FUCA1 (Tissue alpha-L-fucosidase), Homo sapiens [P04066] (entries 1 to 249 of 747)

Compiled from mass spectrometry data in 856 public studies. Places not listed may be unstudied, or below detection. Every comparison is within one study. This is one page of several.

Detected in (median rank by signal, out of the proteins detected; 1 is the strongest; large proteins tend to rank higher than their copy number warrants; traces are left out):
- circulating osteoprogenitor cells	no. 8 of 2900 (1 study)
- iPSC-derived microglia	no. 20 of 4800 (4 studies, 6 to 380)
- QH cells	no. 83 of 3500 (1 study)
- iPSC-derived macrophages	no. 140 of 4500 (4 studies, 47 to 200)
- macrophages	no. 190 of 3600 (2 studies, 170 to 220)
- microglia	no. 360 of 7200 (1 study)
- arterial media	no. 110 of 670 (1 study)
- Merkel cell carcinoma xenograft tumor (Homo sapiens with Mus musculus)	no. 470 of 11000 (1 study)
- colon mucosa	no. 310 of 3700 (4 studies, 270 to 600)
- semen	no. 180 of 1300 (2 studies, 93 to 270)
- seminal plasma	no. 160 of 780 (1 study)
- choroid plexus organoids	no. 470 of 6300 (1 study)
- patient-derived tumoroids	no. 550 of 6600 (1 study)
- Mono-Mac-6 cells	no. 520 of 6000 (1 study)
- CaOV3 cells	no. 490 of 5000 (1 study)
- intestinal organoid monolayers (Homo sapiens with microbial community)	no. 570 of 6300 (1 study)
- astrocytes (Homo sapiens with Human immunodeficiency virus 1 with Severe acute respiratory syndrome coronavirus 2)	no. 550 of 5600 (1 study)
- astrocytes (Homo sapiens with Severe acute respiratory syndrome coronavirus 2)	no. 580 of 5600 (1 study)
- rectal cancer	no. 500 of 4000 (1 study)
- feces	no. 210 of 610 (1 study)
- Burkitt lymphoma tumor	no. 600 of 4900 (1 study)
- lung adenocarcinoma cells	no. 680 of 5600 (3 studies, 430 to 2100)
- monocyte-derived macrophages	no. 590 of 4300 (9 studies, middle half 120 to 1000)
- pancreatic β-like cell spheroids	no. 480 of 2400 (1 study)
- urine	no. 440 of 2000 (7 studies, 190 to 750)
- kidney tubular epithelial cells	no. 940 of 9200 (1 study)
- prostate cancer organoids	no. 850 of 7100 (1 study)
- sweat	no. 330 of 920 (2 studies, 320 to 330)
- iPSC-derived retinal pigment epithelium	no. 940 of 7600 (1 study)
- podocytes	no. 560 of 2700 (2 studies, 390 to 740)
- left ventricle	no. 900 of 6700 (2 studies, 270 to 1500)
- MM6 cells	no. 850 of 5900 (1 study)
- colon	no. 660 of 3500 (8 studies, middle half 440 to 840)
- colon goblet cells	no. 930 of 6800 (1 study)
- vitreous humor	no. 290 of 650 (2 studies, 160 to 420)
- thyroid gland	no. 730 of 4000 (3 studies, 720 to 810)
- air-liquid interface bronchial epithelial cultures (Homo sapiens with Rhinovirus C)	no. 510 of 1900 (1 study)
- fibroblasts (Homo sapiens with Human betaherpesvirus 5)	no. 980 of 6900 (1 study)
- pancreatic duct-like organoids	no. 860 of 5200 (2 studies, 680 to 1000)
- bile	no. 560 of 2000 (2 studies, 520 to 600)
- iPSC-derived endothelial cells	no. 1000 of 6700 (1 study)
- 2-cell embryo	no. 980 of 6100 (1 study)
- MUTZ-3 cells	no. 820 of 4200 (1 study)
- colorectal cancer organoids	no. 880 of 4600 (4 studies, 680 to 2200)
- induced hepatocytes	no. 990 of 5900 (1 study)
- retinal pigment epithelium	no. 1100 of 7100 (1 study)
- blood plasma	no. 370 of 780 (6 studies, 58 to 630)
- tear fluid	no. 690 of 2700 (6 studies, 270 to 1200)
- SW1463 cells	no. 1200 of 8600 (1 study)
- breast milk	no. 290 of 460 (1 study)
- C3A cells	no. 790 of 3400 (1 study)
- olfactory mucosa	no. 780 of 3300 (1 study)
- cerebrospinal fluid	no. 430 of 1000 (17 studies, middle half 380 to 500)
- ascending colon	no. 650 of 2300 (1 study)
- liver metastasis	no. 1200 of 7000 (1 study)
- ileum	no. 830 of 3500 (1 study)
- primary hepatocytes	no. 1000 of 5400 (2 studies, 730 to 1300)
- adrenal gland	no. 1100 of 6300 (3 studies, 930 to 1400)
- skin tumor	no. 1200 of 6500 (1 study)
- tumor-associated macrophages	no. 970 of 4700 (2 studies, 400 to 1600)
- jejunal enterocytes	no. 1100 of 6200 (1 study)
- germinal vesicle oocytes	no. 1100 of 6000 (1 study)
- metastatic pancreatic ductal adenocarcinoma tumor	no. 1200 of 7000 (1 study)
- proximal colon	no. 570 of 1600 (1 study)
- aqueous humor	no. 490 of 1100 (3 studies, 340 to 520)
- H441 cells	no. 1300 of 7600 (3 studies, 770 to 1300)
- mural thrombus	no. 630 of 1700 (1 study)
- enteroids	no. 1200 of 6300 (1 study)
- intestinal epithelial cell monolayers	no. 1100 of 5500 (1 study)
- adipose tissue mast cells	no. 840 of 3000 (1 study)
- skin mast cells	no. 840 of 2900 (1 study)
- nasal epithelium ALI culture	no. 1000 of 4300 (1 study)
- duodenum	no. 580 of 1300 (2 studies, 520 to 640)
- oocytes	no. 700 of 1900 (1 study)
- HBLAK cells	no. 790 of 2400 (1 study)
- tonsil	no. 1100 of 5000 (1 study)
- blood outgrowth endothelial cells	no. 1500 of 8300 (1 study)
- pancreatic tumor	no. 1400 of 7600 (3 studies, 1300 to 1700)
- monocytes (Homo sapiens with Zika virus)	no. 860 of 2800 (1 study)
- nasal epithelium ALI culture (Homo sapiens with Severe acute respiratory syndrome coronavirus 2)	no. 1100 of 4300 (1 study)
- pelvis bone marrow	no. 1200 of 5500 (1 study)
- articular chondrocytes	no. 1400 of 7200 (1 study)
- placenta	no. 660 of 1600 (3 studies, 510 to 1000)
- vertebra	no. 1300 of 5700 (1 study)
- glioma stem cells	no. 1400 of 7000 (3 studies, 1200 to 6200)
- iPSC-derived neurons	no. 1400 of 6900 (3 studies, 830 to 3000)
- synovial fibroblasts	no. 1300 of 6000 (1 study)
- kidney tubules	no. 1200 of 5000 (1 study)
- BJ fibroblasts	no. 880 of 2500 (1 study)
- liver sinusoidal endothelial cells	no. 1500 of 6800 (1 study)
- KYSE-270 cells	no. 1600 of 8300 (1 study)
- pancreatic cancer cell lines	no. 1100 of 3500 (1 study)
- trophectoderm-like cells	no. 1700 of 8600 (1 study)
- THP-1 macrophages	no. 1300 of 5500 (3 studies, 1200 to 3300)
- temporal artery	no. 1200 of 4200 (1 study)
- intestine	no. 880 of 2400 (2 studies, 600 to 1200)
- carotid atherosclerotic plaque	no. 1200 of 4400 (1 study)
- aortic smooth muscle cells	no. 1300 of 5300 (1 study)
- Capan-2 cells	no. 1300 of 4900 (1 study)
- fibroblasts	no. 1500 of 6800 (3 studies, 980 to 3500)
- sperm	no. 940 of 2600 (9 studies, middle half 830 to 990)
- cardiac fibroblasts	no. 1200 of 3900 (1 study)
- distal colon	no. 740 of 1600 (1 study)
- prostate tumor orthograft (Homo sapiens with Mus musculus)	no. 1000 of 3000 (1 study)
- differentiated neurons	no. 1100 of 3200 (1 study)
- jejunal mucosa	no. 1500 of 6400 (1 study)
- tear fluid and conjunctival cells	no. 620 of 1100 (1 study)
- blastocyst	no. 1400 of 5800 (1 study)
- lung tumor	no. 1400 of 5700 (4 studies, 970 to 1600)
- HepaRG cells	no. 890 of 2200 (3 studies, 860 to 1200)
- urinary bladder	no. 1300 of 4600 (1 study)
- nasal secretions	no. 710 of 1400 (1 study)
- pancreatic islets	no. 1300 of 4700 (3 studies, 1100 to 3300)
- iPSC-derived astrocytes	no. 1600 of 6800 (4 studies, 63 to 3500)
- bronchoalveolar lavage fluid	no. 850 of 1900 (2 studies, 720 to 970)
- pelvis	no. 1400 of 5400 (1 study)
- ARPE-19 cells	no. 1600 of 6600 (2 studies, 1500 to 1700)
- liver microtissues	no. 720 of 1300 (1 study)
- low-grade serous ovarian carcinoma cell lines	no. 1500 of 5500 (1 study)
- CD8+ T cell clones	no. 1100 of 2800 (1 study)
- iPSC-derived dopaminergic neurons	no. 1900 of 8800 (1 study)
- endometrium	no. 1300 of 4000 (1 study)
- exocrine pancreas	no. 1600 of 5800 (2 studies, 1400 to 1700)
- terminal ileum	no. 800 of 1500 (1 study)
- lymph node	no. 920 of 2000 (1 study)
- breast	no. 1700 of 6600 (2 studies, 1600 to 1800)
- melanoma	no. 1800 of 7300 (3 studies, 1400 to 2100)
- thyroid	no. 910 of 1900 (2 studies, 740 to 1100)
- glioblastoma cells	no. 1700 of 6400 (3 studies, 1300 to 2800)
- 3D intestinal model	no. 680 of 1100 (1 study)
- liver	no. 1400 of 4700 (21 studies, middle half 1200 to 1700)
- cervical squamous cell carcinoma cells	no. 1700 of 6300 (1 study)
- skull	no. 1400 of 4200 (2 studies, 1100 to 1600)
- MEG-01 cells	no. 1800 of 7300 (2 studies, 500 to 3100)
- HMy2.C1R cells	no. 1800 of 7700 (1 study)
- TT cells	no. 1900 of 8100 (1 study)
- vertebra bone marrow	no. 1500 of 5400 (1 study)
- blood neutrophils	no. 1300 of 3800 (9 studies, middle half 1100 to 1600)
- exocrine pancreas parenchyma	no. 1600 of 5900 (1 study)
- prostate	no. 1100 of 2500 (3 studies, 330 to 1100)
- hepatocyte-like cells	no. 1200 of 3300 (1 study)
- colorectal adenoma	no. 1500 of 5200 (2 studies, 1300 to 1800)
- colorectal tumor	no. 1400 of 4000 (5 studies, 610 to 1700)
- liver endothelial cells	no. 2000 of 8400 (1 study)
- ML-2 cells	no. 1600 of 5800 (1 study)
- renal proximal tubular epithelial cells	no. 1900 of 7500 (1 study)
- cardiac endothelial cells	no. 2000 of 8400 (1 study)
- bone marrow mesenchymal stromal cells	no. 1500 of 4800 (2 studies, 430 to 2600)
- mature scar	no. 820 of 1400 (1 study)
- dentate gyrus	no. 1500 of 4900 (1 study)
- kidney	no. 1200 of 3200 (7 studies, 760 to 1900)
- astrocytes	no. 1500 of 4800 (2 studies, 710 to 2400)
- hepatocytes	no. 1300 of 3500 (7 studies, 1100 to 1500)
- colon organoids	no. 1300 of 3300 (3 studies, 1200 to 3700)
- nasal mucosa	no. 1400 of 4000 (1 study)
- mobilized peripheral blood CD34+ cells	no. 2100 of 8300 (1 study)
- myocardium	no. 1700 of 6000 (1 study)
- pleura	no. 1700 of 5500 (1 study)
- colon cancer cells	no. 1800 of 6100 (1 study)
- upper respiratory tract swabs (Homo sapiens with Severe acute respiratory syndrome coronavirus 2)	no. 790 of 1200 (1 study)
- occipital artery	no. 1500 of 4200 (1 study)
- proximal tubular epithelial cells	no. 1800 of 6400 (1 study)
- bile duct	no. 1600 of 4600 (1 study)
- surgical drain fluid	no. 940 of 1700 (1 study)
- metastatic tumor	no. 1000 of 2100 (1 study)
- lung endothelial cells	no. 2100 of 8500 (1 study)
- dermal fibroblasts	no. 1700 of 5700 (5 studies, 970 to 3500)
- craniopharyngioma	no. 1400 of 3600 (1 study)
- cerebral organoids	no. 1800 of 6100 (7 studies, 210 to 4700)
- skin-derived mast cells	no. 1500 of 4100 (1 study)
- ABC-1 cells	no. 1300 of 3300 (1 study)
- valve interstitial cells	no. 2000 of 7600 (1 study)
- neurons	no. 1800 of 5800 (1 study)
- mammary xenograft tumor (Homo sapiens with Mus musculus)	no. 2100 of 8100 (1 study)
- synovial membrane	no. 2000 of 7000 (1 study)
- SNU-C5 cells (Homo sapiens with Escherichia coli)	no. 2300 of 9100 (1 study)
- renal proximal tubular epithelial cells (Homo sapiens with BK polyomavirus)	no. 2100 of 7500 (1 study)
- jejunal enteroids	no. 1900 of 6700 (1 study)
- skull bone marrow	no. 1600 of 4300 (1 study)
- organotypic epidermis	no. 1900 of 6700 (1 study)
- HUVEC	no. 2200 of 8500 (3 studies, 1500 to 4600)
- Calu-3 cells	no. 2100 of 7400 (2 studies, 1800 to 2300)
- esophagus	no. 1800 of 5800 (3 studies, 1100 to 2100)
- hepatocyte spheroids	no. 1400 of 3200 (3 studies, 1200 to 1500)
- amniotic fluid	no. 1000 of 1700 (2 studies, 860 to 1200)
- HT-29 cells	no. 2300 of 9100 (3 studies, 1500 to 3700)
- brain	no. 2000 of 6300 (1 study)
- SNU-C5 cells	no. 2200 of 8000 (1 study)
- MM.1S cells	no. 1900 of 5900 (7 studies, 710 to 3200)
- KM12C cells	no. 2000 of 6800 (1 study)
- 3D bone model	no. 1400 of 3300 (1 study)
- 1411H cells	no. 1100 of 2100 (1 study)
- pancreatic neuroendocrine neoplasm	no. 2100 of 7000 (1 study)
- CHLA-266 cells	no. 1300 of 2700 (1 study)
- iPSC-derived midbrain dopaminergic neurons	no. 2100 of 6800 (2 studies, 520 to 3600)
- T-REx-293 cells	no. 2400 of 8900 (1 study)
- mitral valve	no. 1400 of 3000 (1 study)
- midbrain organoids	no. 1700 of 4400 (2 studies, 950 to 2400)
- KM12SM cells	no. 2100 of 6700 (1 study)
- OE19 cells	no. 1500 of 3200 (1 study)
- aortic valve	no. 1600 of 3800 (1 study)
- ovarian tumor	no. 2200 of 7300 (3 studies, 1600 to 3800)
- kidney cortex	no. 1800 of 4600 (2 studies, 1500 to 2000)
- HepG2 cells	no. 2100 of 6700 (17 studies, middle half 1900 to 2700)
- ocular surface	no. 1000 of 1600 (1 study)
- ovarian carcinoma	no. 1700 of 4400 (1 study)
- SU.86.86 cells	no. 2300 of 7900 (1 study)
- kidney organoids	no. 1700 of 4200 (1 study)
- urothelial tumoroids	no. 1600 of 3800 (1 study)
- JHOC-5 cells	no. 2200 of 6900 (2 studies, 1700 to 2700)
- HMC3 cells	no. 2400 of 8200 (1 study)
- alveolar type 2 epithelial cells	no. 1300 of 2600 (1 study)
- breast tumor	no. 1700 of 4000 (4 studies, 1100 to 2300)
- urothelial tumor cells	no. 1600 of 3700 (1 study)
- skin	no. 1600 of 3700 (7 studies, 150 to 3000)
- aortic endothelial cells	no. 2500 of 8600 (1 study)
- VCaP cells	no. 2100 of 6300 (2 studies, 2000 to 2200)
- LS174T cells	no. 2100 of 6000 (1 study)
- Calu-3 cells (Homo sapiens with Severe acute respiratory syndrome coronavirus 2)	no. 2400 of 7400 (4 studies, 2200 to 3000)
- SNU-387 cells	no. 2200 of 6300 (2 studies, 1800 to 2600)
- kidney tubulointerstitium	no. 2300 of 6800 (1 study)
- stratum corneum	no. 1600 of 3500 (1 study)
- AML blasts	no. 2100 of 5800 (2 studies, 1200 to 3000)
- MDA-MB-415 cells	no. 1800 of 4000 (1 study)
- DLD-1 cells	no. 2000 of 5200 (6 studies, 740 to 4200)
- lung	no. 1900 of 4700 (7 studies, 720 to 3200)
- EGI-1 cells	no. 2100 of 5800 (1 study)
- kidney endothelial cells	no. 2600 of 8500 (1 study)
- glioblastoma stem cells	no. 1500 of 2900 (2 studies, 1000 to 2000)
- SKM-1 cells	no. 2200 of 6000 (1 study)
- EOL-1 cells	no. 2200 of 5900 (1 study)
- brain organoids (Homo sapiens with Oropouche virus)	no. 2000 of 5200 (1 study)
- granulosa cells	no. 1900 of 4600 (3 studies, 1900 to 2300)
- placental villi (Homo sapiens with Zika virus)	no. 1600 of 3200 (1 study)
- uterine fluid	no. 1400 of 2400 (1 study)
- LNCaP cells	no. 2200 of 6100 (6 studies, 1600 to 3100)
- HEK293A cells	no. 1900 of 4400 (1 study)
- SW480 cells	no. 2400 of 6900 (7 studies, 1300 to 3400)
- SD-1 cells	no. 2200 of 5700 (1 study)
- placental villi	no. 1600 of 3200 (1 study)
- oral squamous cell carcinoma	no. 2000 of 4600 (1 study)
- iPSC-derived midbrain progenitor cells	no. 2400 of 6700 (1 study)
- sputum	no. 1200 of 1800 (3 studies, 640 to 1800)
- K562 cells	no. 2400 of 6900 (10 studies, middle half 2200 to 3100)
- K029A cells	no. 2300 of 6300 (1 study)
- TEX cells	no. 2400 of 6800 (1 study)
- IGROV1 cells	no. 2100 of 5200 (1 study)
- OVCAR-3 cells	no. 2700 of 8700 (2 studies, 2300 to 3200)
- HepAD38 cells	no. 1900 of 4400 (1 study)